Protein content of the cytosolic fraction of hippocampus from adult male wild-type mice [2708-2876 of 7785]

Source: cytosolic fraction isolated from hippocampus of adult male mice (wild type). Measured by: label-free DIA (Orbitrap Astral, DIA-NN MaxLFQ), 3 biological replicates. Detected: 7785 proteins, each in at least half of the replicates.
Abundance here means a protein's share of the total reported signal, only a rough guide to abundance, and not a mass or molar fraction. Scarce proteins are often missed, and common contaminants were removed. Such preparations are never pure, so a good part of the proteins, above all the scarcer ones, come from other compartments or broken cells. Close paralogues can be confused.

{"Gene": "Ttc1", "Accession": "Q91Z38", "Protein name": "Tetratricopeptide repeat protein 1", "Amount (ppm)": 23, "Usual location": ""}
{"Gene": "Faf2", "Accession": "Q3TDN2", "Protein name": "FAS-associated factor 2", "Amount (ppm)": 23, "Usual location": "cytoplasm and lipid droplet"}
{"Gene": "Lrrc8a", "Accession": "Q80WG5", "Protein name": "Volume-regulated anion channel subunit LRRC8A", "Amount (ppm)": 23, "Usual location": "cell membrane and lysosome"}
{"Gene": "Ttl", "Accession": "P38585", "Protein name": "Tubulin--tyrosine ligase", "Amount (ppm)": 23, "Usual location": ""}
{"Gene": "Araf", "Accession": "P04627", "Protein name": "Serine/threonine-protein kinase A-Raf", "Amount (ppm)": 23, "Usual location": ""}
{"Gene": "Them4", "Accession": "Q3UUI3", "Protein name": "Acyl-coenzyme A thioesterase THEM4", "Amount (ppm)": 23, "Usual location": "cell membrane and cell projection"}
{"Gene": "Pam", "Accession": "P97467", "Protein name": "Peptidyl-glycine alpha-amidating monooxygenase", "Amount (ppm)": 23, "Usual location": "cytoplasmic vesicle and secretory vesicle membrane"}
{"Gene": "Palmd", "Accession": "Q9JHU2", "Protein name": "Palmdelphin", "Amount (ppm)": 23, "Usual location": "cytoplasm and cell projection"}
{"Gene": "Acadsb", "Accession": "Q9DBL1", "Protein name": "Short/branched chain specific acyl-CoA dehydrogenase, mitochondrial", "Amount (ppm)": 23, "Usual location": "mitochondrion"}
{"Gene": "Prkra", "Accession": "Q9WTX2", "Protein name": "Interferon-inducible double-stranded RNA-dependent protein kinase activator A", "Amount (ppm)": 23, "Usual location": "cytoplasm and perinuclear region"}
{"Gene": "Gprin3", "Accession": "Q8BWS5", "Protein name": "G protein-regulated inducer of neurite outgrowth 3", "Amount (ppm)": 22, "Usual location": ""}
{"Gene": "Lrrc59", "Accession": "Q922Q8", "Protein name": "Leucine-rich repeat-containing protein 59", "Amount (ppm)": 22, "Usual location": "microsome membrane and endoplasmic reticulum"}
{"Gene": "Ttc7b", "Accession": "E9Q6P5", "Protein name": "Tetratricopeptide repeat protein 7B", "Amount (ppm)": 22, "Usual location": "cytoplasm and cytosol"}
{"Gene": "Ctif", "Accession": "Q6PEE2", "Protein name": "CBP80/20-dependent translation initiation factor", "Amount (ppm)": 22, "Usual location": "cytoplasm and perinuclear region"}
{"Gene": "Csad", "Accession": "Q9DBE0", "Protein name": "Cysteine sulfinic acid decarboxylase", "Amount (ppm)": 22, "Usual location": ""}
{"Gene": "Dvl3", "Accession": "Q61062", "Protein name": "Segment polarity protein dishevelled homolog DVL-3", "Amount (ppm)": 22, "Usual location": "cytoplasm"}
{"Gene": "Phospho1", "Accession": "Q8R2H9", "Protein name": "Phosphoethanolamine/phosphocholine phosphatase", "Amount (ppm)": 22, "Usual location": "extracellular vesicle"}
{"Gene": "Prkaa2", "Accession": "Q8BRK8", "Protein name": "5'-AMP-activated protein kinase catalytic subunit alpha-2", "Amount (ppm)": 22, "Usual location": "cytoplasm and nucleus"}
{"Gene": "Cc2d1b", "Accession": "Q8BRN9", "Protein name": "Coiled-coil and C2 domain-containing protein 1B", "Amount (ppm)": 22, "Usual location": "nucleus"}
{"Gene": "Aagab", "Accession": "Q8R2R3", "Protein name": "Alpha- and gamma-adaptin-binding protein p34", "Amount (ppm)": 22, "Usual location": "cytoplasm and cytosol"}
{"Gene": "Rplp2", "Accession": "P99027", "Protein name": "Large ribosomal subunit protein P2", "Amount (ppm)": 22, "Usual location": ""}
{"Gene": "H1-5", "Accession": "P43276", "Protein name": "Histone H1.5", "Amount (ppm)": 22, "Usual location": "nucleus and chromosome"}
{"Gene": "Trappc2", "Accession": "Q9CQP2", "Protein name": "Trafficking protein particle complex subunit 2", "Amount (ppm)": 22, "Usual location": "cytoplasm and perinuclear region"}
{"Gene": "Tfrc", "Accession": "Q62351", "Protein name": "Transferrin receptor protein 1", "Amount (ppm)": 22, "Usual location": "cell membrane and melanosome"}
{"Gene": "Gys1", "Accession": "Q9Z1E4", "Protein name": "Glycogen [starch] synthase, muscle", "Amount (ppm)": 22, "Usual location": ""}
{"Gene": "Hycc2", "Accession": "Q8C729", "Protein name": "Hyccin 2", "Amount (ppm)": 22, "Usual location": "cytoplasm and cytosol"}
{"Gene": "Hacd2", "Accession": "Q9D3B1", "Protein name": "Very-long-chain (3R)-3-hydroxyacyl-CoA dehydratase 2", "Amount (ppm)": 22, "Usual location": "endoplasmic reticulum"}
{"Gene": "Abcf2", "Accession": "Q99LE6", "Protein name": "ATP-binding cassette sub-family F member 2", "Amount (ppm)": 22, "Usual location": ""}
{"Gene": "Tra2a", "Accession": "Q6PFR5", "Protein name": "Transformer-2 protein homolog alpha", "Amount (ppm)": 22, "Usual location": "nucleus"}
{"Gene": "Nqo1", "Accession": "Q64669", "Protein name": "NAD(P)H dehydrogenase [quinone] 1", "Amount (ppm)": 22, "Usual location": "cytoplasm and cytosol"}
{"Gene": "Clptm1l", "Accession": "Q8BXA5", "Protein name": "Lipid scramblase CLPTM1L", "Amount (ppm)": 22, "Usual location": "endoplasmic reticulum"}
{"Gene": "Gabarap", "Accession": "Q9DCD6", "Protein name": "Gamma-aminobutyric acid receptor-associated protein", "Amount (ppm)": 22, "Usual location": "cytoplasmic vesicle and autophagosome membrane"}
{"Gene": "Myo5b", "Accession": "P21271", "Protein name": "Unconventional myosin-Vb", "Amount (ppm)": 22, "Usual location": "cytoplasm"}
{"Gene": "Erc2", "Accession": "Q6PH08", "Protein name": "ERC protein 2", "Amount (ppm)": 22, "Usual location": "cytoplasm and synapse"}
{"Gene": "Mrtfb", "Accession": "P59759", "Protein name": "Myocardin-related transcription factor B", "Amount (ppm)": 22, "Usual location": "nucleus"}
{"Gene": "Stxbp3", "Accession": "Q60770", "Protein name": "Syntaxin-binding protein 3", "Amount (ppm)": 22, "Usual location": "cytoplasm and cytosol"}
{"Gene": "Tagln2", "Accession": "Q9WVA4", "Protein name": "Transgelin-2", "Amount (ppm)": 22, "Usual location": ""}
{"Gene": "Fhip1b", "Accession": "Q3U2I3", "Protein name": "FHF complex subunit HOOK-interacting protein 1B", "Amount (ppm)": 22, "Usual location": ""}
{"Gene": "Nhlrc2", "Accession": "Q8BZW8", "Protein name": "NHL repeat-containing protein 2", "Amount (ppm)": 22, "Usual location": "cytoplasm and cytosol"}
{"Gene": "Lman1", "Accession": "Q9D0F3", "Protein name": "Protein ERGIC-53", "Amount (ppm)": 22, "Usual location": "endoplasmic reticulum and Golgi"}
{"Gene": "Rabepk", "Accession": "Q8VCH5", "Protein name": "Rab9 effector protein with kelch motifs", "Amount (ppm)": 22, "Usual location": "cytoplasm and endosome membrane"}
{"Gene": "Ccdc124", "Accession": "Q9D8X2", "Protein name": "Coiled-coil domain-containing protein 124", "Amount (ppm)": 22, "Usual location": "cytoplasm and cytoskeleton"}
{"Gene": "Iqgap1", "Accession": "Q9JKF1", "Protein name": "Ras GTPase-activating-like protein IQGAP1", "Amount (ppm)": 22, "Usual location": "cell membrane and nucleus"}
{"Gene": "Deptor", "Accession": "Q570Y9", "Protein name": "DEP domain-containing mTOR-interacting protein", "Amount (ppm)": 22, "Usual location": "lysosome"}
{"Gene": "Lage3", "Accession": "Q9CR70", "Protein name": "EKC/KEOPS complex subunit Lage3", "Amount (ppm)": 22, "Usual location": "cytoplasm and nucleus"}
{"Gene": "Mettl16", "Accession": "Q9CQG2", "Protein name": "RNA N(6)-adenosine-methyltransferase METTL16", "Amount (ppm)": 22, "Usual location": "nucleus and cytoplasm"}
{"Gene": "Mthfd1l", "Accession": "Q3V3R1", "Protein name": "Monofunctional C1-tetrahydrofolate synthase, mitochondrial", "Amount (ppm)": 22, "Usual location": "mitochondrion"}
{"Gene": "Grm3", "Accession": "Q9QYS2", "Protein name": "Metabotropic glutamate receptor 3", "Amount (ppm)": 22, "Usual location": "cell membrane"}
{"Gene": "Aplp2", "Accession": "Q06335", "Protein name": "Amyloid beta precursor like protein 2", "Amount (ppm)": 22, "Usual location": "cell membrane and nucleus"}
{"Gene": "Grk3", "Accession": "Q3UYH7", "Protein name": "G protein-coupled receptor kinase 3", "Amount (ppm)": 22, "Usual location": "postsynapse and presynapse"}
{"Gene": "Bzw2", "Accession": "Bzw2", "Protein name": "", "Amount (ppm)": 22, "Usual location": ""}
{"Gene": "Gigyf1", "Accession": "Q99MR1", "Protein name": "GRB10-interacting GYF protein 1", "Amount (ppm)": 22, "Usual location": ""}
{"Gene": "Gstt1", "Accession": "Q64471", "Protein name": "Glutathione S-transferase theta-1", "Amount (ppm)": 22, "Usual location": "cytoplasm and nucleus"}
{"Gene": "Dgka", "Accession": "O88673", "Protein name": "Diacylglycerol kinase alpha", "Amount (ppm)": 22, "Usual location": "cytoplasm and cytosol"}
{"Gene": "Igkc", "Accession": "P01837", "Protein name": "Immunoglobulin kappa constant", "Amount (ppm)": 22, "Usual location": ""}
{"Gene": "Rabgap1l", "Accession": "A6H6A9", "Protein name": "Rab GTPase-activating protein 1-like", "Amount (ppm)": 22, "Usual location": "early endosome and Golgi"}
{"Gene": "Irf3", "Accession": "P70671", "Protein name": "Interferon regulatory factor 3", "Amount (ppm)": 22, "Usual location": "cytoplasm and nucleus"}
{"Gene": "Map3k5", "Accession": "O35099", "Protein name": "Mitogen-activated protein kinase kinase kinase 5", "Amount (ppm)": 22, "Usual location": "cytoplasm and endoplasmic reticulum"}
{"Gene": "Mprip", "Accession": "P97434", "Protein name": "Myosin phosphatase Rho-interacting protein", "Amount (ppm)": 22, "Usual location": "cytoplasm and cytoskeleton"}
{"Gene": "Ces1c", "Accession": "P23953", "Protein name": "Carboxylesterase 1C", "Amount (ppm)": 22, "Usual location": "endoplasmic reticulum"}
{"Gene": "Pcca", "Accession": "Q91ZA3", "Protein name": "Propionyl-CoA carboxylase alpha chain, mitochondrial", "Amount (ppm)": 22, "Usual location": "mitochondrion"}
{"Gene": "Gopc", "Accession": "Q8BH60", "Protein name": "Golgi-associated PDZ and coiled-coil motif-containing protein", "Amount (ppm)": 22, "Usual location": "cytoplasm and Golgi"}
{"Gene": "Plxdc2", "Accession": "Q9DC11", "Protein name": "Plexin domain-containing protein 2", "Amount (ppm)": 22, "Usual location": "membrane"}
{"Gene": "Ophn1", "Accession": "Q99J31", "Protein name": "Oligophrenin-1", "Amount (ppm)": 22, "Usual location": "postsynapse and presynapse"}
{"Gene": "Desi1", "Accession": "Q9CQT7", "Protein name": "Desumoylating isopeptidase 1", "Amount (ppm)": 22, "Usual location": "cytoplasm and nucleus"}
{"Gene": "Ca7", "Accession": "Q9ERQ8", "Protein name": "Carbonic anhydrase 7", "Amount (ppm)": 22, "Usual location": "cytoplasm"}
{"Gene": "Tbc1d5", "Accession": "Q80XQ2", "Protein name": "TBC1 domain family member 5", "Amount (ppm)": 22, "Usual location": "endosome membrane and cytoplasmic vesicle"}
{"Gene": "Hadhb", "Accession": "Q99JY0", "Protein name": "Trifunctional enzyme subunit beta, mitochondrial", "Amount (ppm)": 22, "Usual location": "mitochondrion and endoplasmic reticulum"}
{"Gene": "Lingo1", "Accession": "Q9D1T0", "Protein name": "Leucine-rich repeat and immunoglobulin-like domain-containing nogo receptor-interacting protein 1", "Amount (ppm)": 22, "Usual location": "cell membrane"}
{"Gene": "Rps6kc1", "Accession": "Q8BLK9", "Protein name": "Ribosomal protein S6 kinase delta-1", "Amount (ppm)": 22, "Usual location": "cytoplasm and membrane"}
{"Gene": "Ago2", "Accession": "Q8CJG0", "Protein name": "Protein argonaute-2", "Amount (ppm)": 21, "Usual location": "cytoplasm and p-body"}
{"Gene": "Ddx23", "Accession": "Ddx23", "Protein name": "", "Amount (ppm)": 21, "Usual location": ""}
{"Gene": "Gdap1", "Accession": "O88741", "Protein name": "Ganglioside-induced differentiation-associated protein 1", "Amount (ppm)": 21, "Usual location": "mitochondrion and cytoplasm"}
{"Gene": "Exoc2", "Accession": "Q9D4H1", "Protein name": "Exocyst complex component 2", "Amount (ppm)": 21, "Usual location": "midbody and midbody ring"}
{"Gene": "Snu13", "Accession": "Q9D0T1", "Protein name": "NHP2-like protein 1", "Amount (ppm)": 21, "Usual location": "nucleus and nucleolus"}
{"Gene": "Stk24", "Accession": "Q99KH8", "Protein name": "Serine/threonine-protein kinase 24", "Amount (ppm)": 21, "Usual location": "cytoplasm and nucleus"}
{"Gene": "Fkbp8", "Accession": "O35465", "Protein name": "Peptidyl-prolyl cis-trans isomerase FKBP8", "Amount (ppm)": 21, "Usual location": "mitochondrion"}
{"Gene": "Nudt9", "Accession": "Q8BVU5", "Protein name": "ADP-ribose pyrophosphatase, mitochondrial", "Amount (ppm)": 21, "Usual location": "mitochondrion"}
{"Gene": "Vps16", "Accession": "Q920Q4", "Protein name": "Vacuolar protein sorting-associated protein 16 homolog", "Amount (ppm)": 21, "Usual location": "late endosome membrane and lysosome"}
{"Gene": "Sf3b5", "Accession": "Q923D4", "Protein name": "Splicing factor 3B subunit 5", "Amount (ppm)": 21, "Usual location": "nucleus"}
{"Gene": "Sgsm1", "Accession": "Q8BPQ7", "Protein name": "Small G protein signaling modulator 1", "Amount (ppm)": 21, "Usual location": "Golgi and cytoplasm"}
{"Gene": "Cbln1", "Accession": "Q9R171", "Protein name": "Cerebellin-1", "Amount (ppm)": 21, "Usual location": "secreted and postsynaptic cell membrane"}
{"Gene": "Bccip", "Accession": "Q9CWI3", "Protein name": "BRCA2 and CDKN1A-interacting protein", "Amount (ppm)": 21, "Usual location": "nucleus and cytoplasm"}
{"Gene": "Fahd2a", "Accession": "Q3TC72", "Protein name": "Oxaloacetate tautomerase Fahd2a, mitochondrial", "Amount (ppm)": 21, "Usual location": "mitochondrion"}
{"Gene": "Dhx30", "Accession": "Q99PU8", "Protein name": "ATP-dependent RNA helicase DHX30", "Amount (ppm)": 21, "Usual location": "cytoplasm and mitochondrion"}
{"Gene": "Rnf130", "Accession": "Q8VEM1", "Protein name": "E3 ubiquitin-protein ligase RNF130", "Amount (ppm)": 21, "Usual location": "membrane and cytoplasm"}
{"Gene": "Atl2", "Accession": "Q6PA06", "Protein name": "Atlastin-2", "Amount (ppm)": 21, "Usual location": "endoplasmic reticulum"}
{"Gene": "Sephs1", "Accession": "Q8BH69", "Protein name": "Selenide, water dikinase 1", "Amount (ppm)": 21, "Usual location": "cell membrane and nucleus"}
{"Gene": "Abraxas2", "Accession": "Q3TCJ1", "Protein name": "BRISC complex subunit Abraxas 2", "Amount (ppm)": 21, "Usual location": "cytoplasm and nucleus"}
{"Gene": "Tsc22d2", "Accession": "E9Q7M2", "Protein name": "TSC22 domain family protein 2", "Amount (ppm)": 21, "Usual location": ""}
{"Gene": "Arhgdib", "Accession": "Q61599", "Protein name": "Rho GDP-dissociation inhibitor 2", "Amount (ppm)": 21, "Usual location": "cytoplasm and cytosol"}
{"Gene": "Slc16a1", "Accession": "P53986", "Protein name": "Monocarboxylate transporter 1", "Amount (ppm)": 21, "Usual location": "cell membrane and basolateral cell membrane"}
{"Gene": "Tle4", "Accession": "Q62441", "Protein name": "Transducin-like enhancer protein 4", "Amount (ppm)": 21, "Usual location": "nucleus"}
{"Gene": "Sos1", "Accession": "Q62245", "Protein name": "Son of sevenless homolog 1", "Amount (ppm)": 21, "Usual location": ""}
{"Gene": "Wdr45", "Accession": "Q91VM3", "Protein name": "WD repeat domain phosphoinositide-interacting protein 4", "Amount (ppm)": 21, "Usual location": "preautophagosomal structure and cytoplasm"}
{"Gene": "Asphd2", "Accession": "Q80VP9", "Protein name": "Aspartate beta-hydroxylase domain-containing protein 2", "Amount (ppm)": 21, "Usual location": "membrane"}
{"Gene": "Mindy2", "Accession": "Q6PDI6", "Protein name": "Ubiquitin carboxyl-terminal hydrolase MINDY-2", "Amount (ppm)": 21, "Usual location": ""}
{"Gene": "Rundc3a", "Accession": "O08576", "Protein name": "RUN domain-containing protein 3A", "Amount (ppm)": 21, "Usual location": ""}
{"Gene": "Pbdc1", "Accession": "Q9D0B6", "Protein name": "Protein PBDC1", "Amount (ppm)": 21, "Usual location": ""}
{"Gene": "Mrtfa", "Accession": "Q8K4J6", "Protein name": "Myocardin-related transcription factor A", "Amount (ppm)": 21, "Usual location": "cytoplasm and nucleus"}
{"Gene": "Stxbp6", "Accession": "Q8R3T5", "Protein name": "Syntaxin-binding protein 6", "Amount (ppm)": 21, "Usual location": "cytoplasm and membrane"}
{"Gene": "Wwp2", "Accession": "Q9DBH0", "Protein name": "NEDD4-like E3 ubiquitin-protein ligase WWP2", "Amount (ppm)": 21, "Usual location": "nucleus"}
{"Gene": "Cpeb2", "Accession": "Q812E0", "Protein name": "Cytoplasmic polyadenylation element-binding protein 2", "Amount (ppm)": 21, "Usual location": "cytoplasm"}
{"Gene": "Ddost", "Accession": "O54734", "Protein name": "Dolichyl-diphosphooligosaccharide--protein glycosyltransferase 48 kDa subunit", "Amount (ppm)": 21, "Usual location": "endoplasmic reticulum"}
{"Gene": "Exoc7", "Accession": "O35250", "Protein name": "Exocyst complex component 7", "Amount (ppm)": 21, "Usual location": "cytoplasm and cytosol"}
{"Gene": "Stat3", "Accession": "P42227", "Protein name": "Signal transducer and activator of transcription 3", "Amount (ppm)": 21, "Usual location": "cytoplasm and nucleus"}
{"Gene": "Anapc4", "Accession": "Q91W96", "Protein name": "Anaphase-promoting complex subunit 4", "Amount (ppm)": 21, "Usual location": "nucleus"}
{"Gene": "Ppp4r4", "Accession": "Q8C0Y0", "Protein name": "Serine/threonine-protein phosphatase 4 regulatory subunit 4", "Amount (ppm)": 21, "Usual location": "cytoplasm"}
{"Gene": "Tnrc6b", "Accession": "Q8BKI2", "Protein name": "Trinucleotide repeat-containing gene 6B protein", "Amount (ppm)": 21, "Usual location": "cytoplasm and p-body"}
{"Gene": "Dbr1", "Accession": "Q923B1", "Protein name": "Lariat debranching enzyme", "Amount (ppm)": 21, "Usual location": "nucleus"}
{"Gene": "Calu", "Accession": "O35887", "Protein name": "Calumenin", "Amount (ppm)": 21, "Usual location": "endoplasmic reticulum and Golgi"}
{"Gene": "Pde4d", "Accession": "Q01063", "Protein name": "3',5'-cyclic-AMP phosphodiesterase 4D", "Amount (ppm)": 21, "Usual location": "cytoplasm and membrane"}
{"Gene": "Mvd", "Accession": "Q99JF5", "Protein name": "Diphosphomevalonate decarboxylase", "Amount (ppm)": 21, "Usual location": "cytoplasm"}
{"Gene": "H2az1/H2az2", "Accession": "P0C0S6", "Protein name": "Histone H2A.Z", "Amount (ppm)": 21, "Usual location": "nucleus and chromosome"}
{"Gene": "Rad23a", "Accession": "P54726", "Protein name": "UV excision repair protein RAD23 homolog A", "Amount (ppm)": 21, "Usual location": "nucleus"}
{"Gene": "Cyth2", "Accession": "P63034", "Protein name": "Cytohesin-2", "Amount (ppm)": 21, "Usual location": "cell membrane and cytoplasm"}
{"Gene": "Hnrnpdl", "Accession": "Q9Z130", "Protein name": "Heterogeneous nuclear ribonucleoprotein D-like", "Amount (ppm)": 21, "Usual location": "nucleus and cytoplasm"}
{"Gene": "Pank4", "Accession": "Q80YV4", "Protein name": "4'-phosphopantetheine phosphatase", "Amount (ppm)": 21, "Usual location": "cytoplasm"}
{"Gene": "Mug1", "Accession": "P28665", "Protein name": "Murinoglobulin-1", "Amount (ppm)": 21, "Usual location": "secreted"}
{"Gene": "Nova2", "Accession": "A0A1W2P872", "Protein name": "RNA-binding protein Nova-2", "Amount (ppm)": 21, "Usual location": "nucleus"}
{"Gene": "Efr3b", "Accession": "Q6ZQ18", "Protein name": "Protein EFR3 homolog B", "Amount (ppm)": 21, "Usual location": "cell membrane and cytoplasm"}
{"Gene": "Ap3s2", "Accession": "Q8BSZ2", "Protein name": "AP-3 complex subunit sigma-2", "Amount (ppm)": 21, "Usual location": "Golgi and cytoplasmic vesicle membrane"}
{"Gene": "Flii", "Accession": "Q9JJ28", "Protein name": "Protein flightless-1 homolog", "Amount (ppm)": 21, "Usual location": "nucleus and cytoplasm"}
{"Gene": "Ggact", "Accession": "Q923B0", "Protein name": "Gamma-glutamylaminecyclotransferase", "Amount (ppm)": 21, "Usual location": ""}
{"Gene": "Eftud2", "Accession": "O08810", "Protein name": "116 kDa U5 small nuclear ribonucleoprotein component", "Amount (ppm)": 21, "Usual location": "nucleus"}
{"Gene": "Ilf3", "Accession": "Q9Z1X4", "Protein name": "Interleukin enhancer-binding factor 3", "Amount (ppm)": 21, "Usual location": "nucleus and nucleolus"}
{"Gene": "Pum1", "Accession": "Q80U78", "Protein name": "Pumilio homolog 1", "Amount (ppm)": 21, "Usual location": "cytoplasm and p-body"}
{"Gene": "Cog1", "Accession": "Q9Z160", "Protein name": "Conserved oligomeric Golgi complex subunit 1", "Amount (ppm)": 21, "Usual location": "Golgi"}
{"Gene": "Gabrb3", "Accession": "P63080", "Protein name": "Gamma-aminobutyric acid receptor subunit beta-3", "Amount (ppm)": 21, "Usual location": "postsynaptic cell membrane and cell membrane"}
{"Gene": "Srrm1", "Accession": "Q52KI8", "Protein name": "Serine/arginine repetitive matrix protein 1", "Amount (ppm)": 21, "Usual location": "nucleus"}
{"Gene": "Ythdc1", "Accession": "E9Q5K9", "Protein name": "YTH domain-containing protein 1", "Amount (ppm)": 21, "Usual location": "nucleus"}
{"Gene": "Kcna1", "Accession": "P16388", "Protein name": "Potassium voltage-gated channel subfamily A member 1", "Amount (ppm)": 21, "Usual location": "cell membrane and cell projection"}
{"Gene": "Sf3b1", "Accession": "Q99NB9", "Protein name": "Splicing factor 3B subunit 1", "Amount (ppm)": 21, "Usual location": "nucleus"}
{"Gene": "Eml4", "Accession": "Q3UMY5", "Protein name": "Echinoderm microtubule-associated protein-like 4", "Amount (ppm)": 21, "Usual location": "cytoplasm and cytoskeleton"}
{"Gene": "Speg", "Accession": "Q62407", "Protein name": "Striated muscle-specific serine/threonine-protein kinase", "Amount (ppm)": 20, "Usual location": "nucleus"}
{"Gene": "Usp25", "Accession": "P57080", "Protein name": "Ubiquitin carboxyl-terminal hydrolase 25", "Amount (ppm)": 20, "Usual location": "cytoplasm and nucleus"}
{"Gene": "Rapgefl1", "Accession": "Q68EF8", "Protein name": "Rap guanine nucleotide exchange factor-like 1", "Amount (ppm)": 20, "Usual location": ""}
{"Gene": "Prkaa1", "Accession": "Q5EG47", "Protein name": "5'-AMP-activated protein kinase catalytic subunit alpha-1", "Amount (ppm)": 20, "Usual location": "cytoplasm and nucleus"}
{"Gene": "Cdk18", "Accession": "Q04899", "Protein name": "Cyclin-dependent kinase 18", "Amount (ppm)": 20, "Usual location": ""}
{"Gene": "Akap12", "Accession": "Q9WTQ5", "Protein name": "A-kinase anchor protein 12", "Amount (ppm)": 20, "Usual location": "cytoplasm and cytoskeleton"}
{"Gene": "Tlnrd1", "Accession": "Q9ERE8", "Protein name": "Talin rod domain-containing protein 1", "Amount (ppm)": 20, "Usual location": ""}
{"Gene": "Adam11", "Accession": "Q9R1V4", "Protein name": "Disintegrin and metalloproteinase domain-containing protein 11", "Amount (ppm)": 20, "Usual location": "presynaptic cell membrane and perikaryon"}
{"Gene": "Pck2", "Accession": "Q8BH04", "Protein name": "Phosphoenolpyruvate carboxykinase [GTP], mitochondrial", "Amount (ppm)": 20, "Usual location": "mitochondrion"}
{"Gene": "Ndel1", "Accession": "Q9ERR1", "Protein name": "Nuclear distribution protein nudE-like 1", "Amount (ppm)": 20, "Usual location": "cytoplasm and cytoskeleton"}
{"Gene": "Dab2ip", "Accession": "Q3UHC7", "Protein name": "Disabled homolog 2-interacting protein", "Amount (ppm)": 20, "Usual location": "cytoplasm and cell membrane"}
{"Gene": "Rab31", "Accession": "Q921E2", "Protein name": "Ras-related protein Rab-31", "Amount (ppm)": 20, "Usual location": "early endosome and Golgi"}
{"Gene": "Spon1", "Accession": "Q8VCC9", "Protein name": "Spondin-1", "Amount (ppm)": 20, "Usual location": "secreted and extracellular space"}
{"Gene": "Slc9a6", "Accession": "A1L3P4", "Protein name": "Sodium/hydrogen exchanger 6", "Amount (ppm)": 20, "Usual location": "endosome membrane and recycling endosome membrane"}
{"Gene": "Naprt", "Accession": "Q8CC86", "Protein name": "Nicotinate phosphoribosyltransferase", "Amount (ppm)": 20, "Usual location": "cytoplasm and cytosol"}
{"Gene": "Cavin2", "Accession": "Q63918", "Protein name": "Caveolae-associated protein 2", "Amount (ppm)": 20, "Usual location": "cytoplasm and cytosol"}
{"Gene": "Nanp", "Accession": "Q9CPT3", "Protein name": "N-acylneuraminate-9-phosphatase", "Amount (ppm)": 20, "Usual location": ""}
{"Gene": "Hnrnpc", "Accession": "Q9Z204", "Protein name": "Heterogeneous nuclear ribonucleoproteins C1/C2", "Amount (ppm)": 20, "Usual location": "nucleus"}
{"Gene": "Rab24", "Accession": "P35290", "Protein name": "Ras-related protein Rab-24", "Amount (ppm)": 20, "Usual location": "cytoplasm and cytosol"}
{"Gene": "Uck1", "Accession": "P52623", "Protein name": "Uridine-cytidine kinase 1", "Amount (ppm)": 20, "Usual location": ""}
{"Gene": "Grin1", "Accession": "P35438", "Protein name": "Glutamate receptor ionotropic, NMDA 1", "Amount (ppm)": 20, "Usual location": "cell membrane and postsynaptic cell membrane"}
{"Gene": "Lsm6", "Accession": "P62313", "Protein name": "U6 snRNA-associated Sm-like protein LSm6", "Amount (ppm)": 20, "Usual location": "cytoplasm and nucleus"}
{"Gene": "Mief1", "Accession": "Q8BGV8", "Protein name": "Mitochondrial dynamics protein MID51", "Amount (ppm)": 20, "Usual location": "mitochondrion"}
{"Gene": "Atp5mj", "Accession": "P56379", "Protein name": "ATP synthase F(0) complex subunit j, mitochondrial", "Amount (ppm)": 20, "Usual location": "mitochondrion"}
{"Gene": "Mob1b", "Accession": "Q8BPB0", "Protein name": "MOB kinase activator 1B", "Amount (ppm)": 20, "Usual location": "cytoplasm and nucleus"}
{"Gene": "Tnc", "Accession": "Q80YX1", "Protein name": "Tenascin", "Amount (ppm)": 20, "Usual location": "secreted and extracellular space"}
{"Gene": "Rab23", "Accession": "P35288", "Protein name": "Ras-related protein Rab-23", "Amount (ppm)": 20, "Usual location": "cell membrane and cytoplasm"}
{"Gene": "Acad9", "Accession": "Q8JZN5", "Protein name": "Complex I assembly factor ACAD9, mitochondrial", "Amount (ppm)": 20, "Usual location": "mitochondrion"}
{"Gene": "Ncoa7", "Accession": "Q6DFV7", "Protein name": "Nuclear receptor coactivator 7", "Amount (ppm)": 20, "Usual location": "nucleus"}
{"Gene": "Sarm1", "Accession": "Q6PDS3", "Protein name": "NAD(+) hydrolase SARM1", "Amount (ppm)": 20, "Usual location": "cytoplasm and cell projection"}
{"Gene": "Mios", "Accession": "Q8VE19", "Protein name": "GATOR2 complex protein MIOS", "Amount (ppm)": 20, "Usual location": "lysosome"}
{"Gene": "Gcat", "Accession": "O88986", "Protein name": "2-amino-3-ketobutyrate coenzyme A ligase, mitochondrial", "Amount (ppm)": 20, "Usual location": "mitochondrion and nucleus"}
{"Gene": "Celf4", "Accession": "Q7TSY6", "Protein name": "CUGBP Elav-like family member 4", "Amount (ppm)": 20, "Usual location": "nucleus and cytoplasm"}
{"Gene": "Osbpl8", "Accession": "B9EJ86", "Protein name": "Oxysterol-binding protein-related protein 8", "Amount (ppm)": 20, "Usual location": "endoplasmic reticulum and nucleus"}
{"Gene": "Cdc37l1", "Accession": "Q9CZP7", "Protein name": "Hsp90 co-chaperone Cdc37-like 1", "Amount (ppm)": 20, "Usual location": "cytoplasm"}